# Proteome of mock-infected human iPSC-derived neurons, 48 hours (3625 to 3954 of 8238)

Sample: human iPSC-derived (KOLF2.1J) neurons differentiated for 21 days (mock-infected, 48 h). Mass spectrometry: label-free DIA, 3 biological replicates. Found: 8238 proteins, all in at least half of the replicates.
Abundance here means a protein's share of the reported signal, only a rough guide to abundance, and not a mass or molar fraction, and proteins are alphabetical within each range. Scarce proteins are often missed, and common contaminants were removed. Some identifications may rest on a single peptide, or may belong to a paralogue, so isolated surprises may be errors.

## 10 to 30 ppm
symbol	description
AAAS	Aladin
AAMP	Angio-associated migratory cell protein
ABHD17B	Alpha/beta hydrolase domain-containing protein 17B
ABHD17C	Alpha/beta hydrolase domain-containing protein 17C
ABL1/ABL2	Tyrosine-protein kinase ABL1
ACAP3	Arf-GAP with coiled-coil, ANK repeat and PH domain-containing protein 3
ADAM23	Disintegrin and metalloproteinase domain-containing protein 23
ADPGK	ADP-dependent glucokinase
AKR1B15/AKR1B10	Aldo-keto reductase family 1 member B15
ALDH16A1	Aldehyde dehydrogenase family 16 member A1
AMFR	E3 ubiquitin-protein ligase AMFR
ANKIB1	Ankyrin repeat and IBR domain-containing protein 1
ANKRD44/ANKRD28	Serine/threonine-protein phosphatase 6 regulatory ankyrin repeat subunit B
AP4E1	AP-4 complex subunit epsilon-1
AP4S1	AP-4 complex subunit sigma-1
APBA2	Amyloid-beta A4 precursor protein-binding family A member 2
APC2	Adenomatous polyposis coli protein 2
APLP1	Amyloid beta precursor like protein 1
APOE	Apolipoprotein E
ARHGEF10L	Rho guanine nucleotide exchange factor 10-like protein
ARL6	ADP-ribosylation factor-like protein 6
AS3MT	Arsenite methyltransferase
ASTN1	Astrotactin-1
ATG9A	Autophagy-related protein 9A
ATP5IF1	ATPase inhibitor, mitochondrial
ATP5PF	ATP synthase peripheral stalk subunit F6, mitochondrial
AUP1	Lipid droplet-regulating VLDL assembly factor AUP1
B3GALT6	Beta-1,3-galactosyltransferase 6
BACH2	Transcription regulator protein BACH2
BCAS3	BCAS3 microtubule associated cell migration factor
BRIX1	Ribosome biogenesis protein BRX1 homolog
BROX	BRO1 domain-containing protein BROX
C2orf69	Mitochondrial protein C2orf69
CA11	Carbonic anhydrase-related protein 11
CACNA1B	Voltage-dependent N-type calcium channel subunit alpha-1B
CACNA1E	Voltage-dependent R-type calcium channel subunit alpha-1E
CAST	Calpastatin
CCDC93	Coiled-coil domain-containing protein 93
CCNYL1	Cyclin-Y-like protein 1
CCS	Copper chaperone for superoxide dismutase
CDC73	Parafibromin
CDK9	Cyclin-dependent kinase 9
CDKN2AIP	CDKN2A-interacting protein
CELF2	CUGBP Elav-like family member 2
CEMIP2	Cell surface hyaluronidase CEMIP2
CHD8	Chromodomain-helicase-DNA-binding protein 8
CHGA	Chromogranin-A
CHMP1B	Charged multivesicular body protein 1b
CHRNB2	Neuronal acetylcholine receptor subunit beta-2
CHURC1	Protein Churchill
CLTB	Clathrin light chain B
CNOT10	CCR4-NOT transcription complex subunit 10
CNOT7	CCR4-NOT transcription complex subunit 7
COCH	Cochlin
COMMD4	COMM domain-containing protein 4
CPLX1	Complexin-1
CRNKL1	Crooked neck-like protein 1
CTNNA1	Catenin alpha-1
CWC27	Spliceosome-associated protein CWC27 homolog
CYP4X1	Cytochrome P450 4X1
DDRGK1	DDRGK domain-containing protein 1
DDX20	Probable ATP-dependent RNA helicase DDX20
DENND10/DENND10P1	DENN domain-containing protein 10
DLG5	Disks large homolog 5
DNAJB4	DnaJ homolog subfamily B member 4
DNMT1	DNA (cytosine-5)-methyltransferase 1
DNPEP	Aspartyl aminopeptidase
DPF3	Zinc finger protein DPF3
DPH5	Diphthine methyl ester synthase
DYSF	Dysferlin
EBF3/EBF4/EBF1	Transcription factor COE3
ECEL1	Endothelin-converting enzyme-like 1
ECSIT	Evolutionarily conserved signaling intermediate in Toll pathway, mitochondrial
EIF4ENIF1	Eukaryotic translation initiation factor 4E transporter
ELAPOR2	Endosome/lysosome-associated apoptosis and autophagy regulator family member 2
EML6	Echinoderm microtubule-associated protein-like 6
EPHA4	Ephrin type-A receptor 4
EXOSC2	Exosome complex component RRP4
EXTL2	Exostosin-like 2
EZR	Ezrin
FAM50A	Protein FAM50A
FBXO30	F-box only protein 30
FBXO42	F-box only protein 42
FBXO45	F-box/SPRY domain-containing protein 1
FKBP5	Peptidyl-prolyl cis-trans isomerase FKBP5
FKBP7	Peptidyl-prolyl cis-trans isomerase FKBP7
FRMD3	FERM domain-containing protein 3
FUNDC2	FUN14 domain-containing protein 2
GALC	Galactocerebrosidase
GALNS	N-acetylgalactosamine-6-sulfatase
GALNT16	Polypeptide N-acetylgalactosaminyltransferase 16
GCA	Grancalcin
GDAP2	Ganglioside-induced differentiation-associated protein 2
GEMIN4	Gem-associated protein 4
GK/GK3	Glycerol kinase
GLA	Alpha-galactosidase A
GNAL	Guanine nucleotide-binding protein G(olf) subunit alpha
GOPC	Golgi-associated PDZ and coiled-coil motif-containing protein
GPAT4	Glycerol-3-phosphate acyltransferase 4
GPM6B	Neuronal membrane glycoprotein M6-b
GPR89A/GPR89B	Golgi pH regulator A
GPRIN3	G protein-regulated inducer of neurite outgrowth 3
GRAMD1A	Protein Aster-A
GRIA4	Glutamate receptor 4
GTF2B	Transcription initiation factor IIB
GTF3C4	General transcription factor 3C polypeptide 4
GTF3C5	General transcription factor 3C polypeptide 5
GTPBP3	5-taurinomethyluridine-[tRNA] synthase subunit GTPB3, mitochondrial
HEATR1	HEAT repeat-containing protein 1
HEBP2	Heme-binding protein 2
HECTD1	E3 ubiquitin-protein ligase HECTD1
HECW2	E3 ubiquitin-protein ligase HECW2
HEXB	Beta-hexosaminidase subunit beta
HEXIM1	Protein HEXIM1
HMGCL	Hydroxymethylglutaryl-CoA lyase, mitochondrial
HMGN2/HMGN4	Non-histone chromosomal protein HMG-17
HPF1	Histone PARylation factor 1
HS1BP3	HCLS1-binding protein 3
IGF1R	Insulin-like growth factor 1 receptor
IRF2BPL	Probable E3 ubiquitin-protein ligase IRF2BPL
JAKMIP2	Janus kinase and microtubule-interacting protein 2
KBTBD2	Kelch repeat and BTB domain-containing protein 2
KCNA3/KCNA5/KCNA2/…	Potassium voltage-gated channel subfamily A member 3
KIAA1549	UPF0606 protein KIAA1549
KIRREL3	Kin of IRRE-like protein 3
LARP4B	La-related protein 4B
LGALS8	Galectin-8
LIMK1	LIM domain kinase 1
LMF2	Lipase maturation factor 2
LONRF2	LON peptidase N-terminal domain and RING finger protein 2
LRCH1	Leucine-rich repeat and calponin homology domain-containing protein 1
LRFN1	Leucine-rich repeat and fibronectin type III domain-containing protein 1
LRRC20	Leucine-rich repeat-containing protein 20
LRRC8C	Volume-regulated anion channel subunit LRRC8C
LZIC	Protein LZIC
MAP7D2	MAP7 domain-containing protein 2
MARS2	Methionine--tRNA ligase, mitochondrial
MBD3	Methyl-CpG-binding domain protein 3
MDN1	Midasin
MFN1	Mitofusin-1
MIOS	GATOR2 complex protein MIOS
MLLT11	Protein AF1q
MMP15	Matrix metalloproteinase-15
MOSPD2	Motile sperm domain-containing protein 2
MRAS	Ras-related protein M-Ras
MRPL10	Large ribosomal subunit protein uL10m
MRPL57	Large ribosomal subunit protein mL63
MRPS21	Small ribosomal subunit protein bS21m
MRPS24	Small ribosomal subunit protein uS3m
MRPS26	Small ribosomal subunit protein mS26
MRS2	Magnesium transporter MRS2 homolog, mitochondrial
MSTO1	Protein misato homolog 1
MT-ATP8	ATP synthase F(0) complex subunit 8
MT-CO3	Cytochrome c oxidase subunit 3
MTFP1	Mitochondrial fission process protein 1
MTHFR	Methylenetetrahydrofolate reductase (NADPH)
MTIF2	Translation initiation factor IF-2, mitochondrial
MTMR6	Phosphatidylinositol-3,5-bisphosphate 3-phosphatase MTMR6
MTR	Methionine synthase
MYD88	Myeloid differentiation primary response protein MyD88
NAA40	N-alpha-acetyltransferase 40
NAGLU	Alpha-N-acetylglucosaminidase
NAP1L5	Nucleosome assembly protein 1-like 5
NAPRT	Nicotinate phosphoribosyltransferase
NCOA7	Nuclear receptor coactivator 7
NDUFS6	NADH dehydrogenase [ubiquinone] iron-sulfur protein 6, mitochondrial
NEK1	Serine/threonine-protein kinase Nek1
NELFA	Negative elongation factor A
NELFB	Negative elongation factor B
NELFE	Negative elongation factor E
NIBAN2	Protein Niban 2
NIPA1	Magnesium transporter NIPA1
NKIRAS1	NF-kappa-B inhibitor-interacting Ras-like protein 1
NOC3L	Nucleolar complex protein 3 homolog
NR2F6	Nuclear receptor subfamily 2 group F member 6
NUFIP2	FMR1-interacting protein NUFIP2
NUP188	Nucleoporin NUP188
NUP50	Nuclear pore complex protein Nup50
OS9	Protein OS-9
OSBPL2	Oxysterol-binding protein-related protein 2
OSGEPL1	tRNA N6-adenosine threonylcarbamoyltransferase, mitochondrial
OTULIN	Ubiquitin thioesterase otulin
PAF1	RNA polymerase II-associated factor 1 homolog
PAPOLA	Poly(A) polymerase alpha
PBRM1	Protein polybromo-1
PCDH10	Protocadherin-10
PDCL3	Phosducin-like protein 3
PDE4D	3',5'-cyclic-AMP phosphodiesterase 4D
PDE4DIP	Myomegalin
PELI2	E3 ubiquitin-protein ligase pellino homolog 2
PFDN6	Prefoldin subunit 6
PGBD5	PiggyBac transposable element-derived protein 5
PGM2	Phosphopentomutase
PHLDB1	Pleckstrin homology-like domain family B member 1
PIK3C3	Phosphatidylinositol 3-kinase catalytic subunit type 3
PIN4	Peptidyl-prolyl cis-trans isomerase NIMA-interacting 4
PLOD3	Multifunctional procollagen lysine hydroxylase and glycosyltransferase LH3
PLXNB2	Plexin-B2
PMEL	Melanocyte protein PMEL
PML	Protein PML
PNPLA4	Patatin-like phospholipase domain-containing protein 4
PODXL2	Podocalyxin-like protein 2
POU3F2	POU domain, class 3, transcription factor 2
PPIL4	Peptidyl-prolyl cis-trans isomerase-like 4
PPP1R10	Serine/threonine-protein phosphatase 1 regulatory subunit 10
PPP1R3F	Protein phosphatase 1 regulatory subunit 3F
PPP1R9A	Neurabin-1
PPP4R3A	Serine/threonine-protein phosphatase 4 regulatory subunit 3A
PPP6R1	Serine/threonine-protein phosphatase 6 regulatory subunit 1
PPTC7	Protein phosphatase PTC7 homolog
PRKAB2/PRKAB1	5'-AMP-activated protein kinase subunit beta-2
PRKD3/PRKD2	Serine/threonine-protein kinase D3
PRKY/PRKX	Putative serine/threonine-protein kinase PRKY
PRORP	Mitochondrial ribonuclease P catalytic subunit
PRRC1	Protein PRRC1
PSEN2	Presenilin-2
PSMG2	Proteasome assembly chaperone 2
PTPRD	Receptor-type tyrosine-protein phosphatase delta
PTRH2	Peptidyl-tRNA hydrolase 2, mitochondrial
PURA	Transcriptional activator protein Pur-alpha
PWP2	Periodic tryptophan protein 2 homolog
RAPGEF2	Rap guanine nucleotide exchange factor 2
RBBP5	Retinoblastoma-binding protein 5
RBM15B	Putative RNA-binding protein 15B
RCHY1	RING finger and CHY zinc finger domain-containing protein 1
RCOR2	REST corepressor 2
RFC4	Replication factor C subunit 4
RFC5	Replication factor C subunit 5
RGPD3/RGPD4	RanBP2-like and GRIP domain-containing protein 3
RGS3	Regulator of G-protein signaling 3
RIOK3	Serine/threonine-protein kinase RIO3
RNF123	E3 ubiquitin-protein ligase RNF123
RNF170	E3 ubiquitin-protein ligase RNF170
RPAP3	RNA polymerase II-associated protein 3
RPRD2	Regulation of nuclear pre-mRNA domain-containing protein 2
RRP1B	Ribosomal RNA processing protein 1 homolog B
RRS1	Ribosome biogenesis regulatory protein homolog
RSBN1	Lysine-specific demethylase 9
RTN4IP1	NAD(P)H oxidoreductase RTN4IP1, mitochondrial
SAP30BP	SAP30-binding protein
SCFD2	Sec1 family domain-containing protein 2
SCG3	Secretogranin-3
SCLY	Selenocysteine lyase
SCOC	Short coiled-coil protein
SDK2	Protein sidekick-2
SEC16A	Protein transport protein Sec16A
SEH1L	Nucleoporin SEH1
SEL1L	Protein sel-1 homolog 1
SELENOW	Selenoprotein W
SEMA3D	Semaphorin-3D
SEMA4B	Semaphorin-4B
SERPINB1	Leukocyte elastase inhibitor
SERPINB7	Serpin B7
SETMAR	Histone-lysine N-methyltransferase SETMAR
SH2D3C	SH2 domain-containing protein 3C
SH3KBP1	SH3 domain-containing kinase-binding protein 1
SIRT5	NAD-dependent protein deacylase sirtuin-5, mitochondrial
SLC12A7	Solute carrier family 12 member 7
SLC16A1	Monocarboxylate transporter 1
SLC1A1	Excitatory amino acid transporter 3
SLC25A17	Peroxisomal membrane protein PMP34
SLC25A23	Mitochondrial adenyl nucleotide antiporter SLC25A23
SLC25A29	Mitochondrial basic amino acids transporter
SLC30A1	Proton-coupled zinc antiporter SLC30A1
SLC9A7	Sodium/hydrogen exchanger 7
SMARCAD1	SWI/SNF-related matrix-associated actin-dependent regulator of chromatin subfamily A containing DEAD/H box 1
SMARCD3	SWI/SNF-related matrix-associated actin-dependent regulator of chromatin subfamily D member 3
SMG9	Nonsense-mediated mRNA decay factor SMG9
SMPD3	Sphingomyelin phosphodiesterase 3
SMPD4	Sphingomyelin phosphodiesterase 4
SORBS1	Sorbin and SH3 domain-containing protein 1
SPNS1	Protein spinster homolog 1
SPRYD7	SPRY domain-containing protein 7
SPTLC2	Serine palmitoyltransferase 2
SREK1	Splicing regulatory glutamine/lysine-rich protein 1
SRPK1	SRSF protein kinase 1
STAMBP	STAM-binding protein
STARD10	START domain-containing protein 10
STAT3	Signal transducer and activator of transcription 3
STAT5B	Signal transducer and activator of transcription 5B
STK25	Serine/threonine-protein kinase 25
STON2	Stonin-2
STX18	Syntaxin-18
STXBP5	Syntaxin-binding protein 5
SV2C	Synaptic vesicle glycoprotein 2C
SYMPK	Symplekin
SYNM	Synemin
SYVN1	E3 ubiquitin-protein ligase synoviolin
TAGLN2	Transgelin-2
TAMM41	Phosphatidate cytidylyltransferase, mitochondrial
TARBP2	RISC-loading complex subunit TARBP2
TBC1D10A	TBC1 domain family member 10A
TBC1D4	TBC1 domain family member 4
TBC1D7	TBC1 domain family member 7
TBL2	Transducin beta-like protein 2
TECPR2	Tectonin beta-propeller repeat-containing protein 2
TELO2	Telomere length regulation protein TEL2 homolog
THEM4	Acyl-coenzyme A thioesterase THEM4
THOC1	THO complex subunit 1
TIMM22	Mitochondrial import inner membrane translocase subunit Tim22
TMEM109	Voltage-gated monoatomic cation channel TMEM109
TMEM127	Transmembrane protein 127
TMEM184C	Transmembrane protein 184C
TMEM9B/TMEM9	Transmembrane protein 9B
TOMM34	Mitochondrial import receptor subunit TOM34
TOR2A	Prosalusin
TPRKB	EKC/KEOPS complex subunit TPRKB
TRAPPC14	Trafficking protein particle complex subunit 14
TRAPPC8	Trafficking protein particle complex subunit 8
TRIM32	E3 ubiquitin-protein ligase TRIM32
TRPV2	Transient receptor potential cation channel subfamily V member 2
TRRAP	Transformation/transcription domain-associated protein
TTC19	Tetratricopeptide repeat protein 19, mitochondrial
UBE2E1	Ubiquitin-conjugating enzyme E2 E1
UCKL1	Uridine-cytidine kinase-like 1
UNG	Uracil-DNA glycosylase
VCAN	Versican core protein
WASHC2A/WASHC2C	WASH complex subunit 2A
WNK1	Serine/threonine-protein kinase WNK1
XAB2	Pre-mRNA-splicing factor SYF1
XKR4	XK-related protein 4
YBEY	Endoribonuclease YbeY
YIPF3	Protein YIPF3
YIPF4	Protein YIPF4
ZDHHC17	Palmitoyltransferase ZDHHC17
ZMIZ1	Zinc finger MIZ domain-containing protein 1
ZMYM2	Zinc finger MYM-type protein 2
ZMYM3	Zinc finger MYM-type protein 3
ZMYND8	MYND-type zinc finger-containing chromatin reader ZMYND8
ZNG1C/ZNG1F/ZNG1A/…	Zinc-regulated GTPase metalloprotein activator 1C